== XP_005668506.1 protein SGT1 homolog in Sus scrofa ==

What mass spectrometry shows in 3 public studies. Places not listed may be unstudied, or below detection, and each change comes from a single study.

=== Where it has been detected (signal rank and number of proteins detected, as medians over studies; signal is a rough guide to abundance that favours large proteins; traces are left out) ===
* muscle satellite cells	rank 1100 of 2700 (1 study)
* heart	rank 920 of 1700 (1 study)
* skeletal muscle	rank 1300 of 2100 (1 study)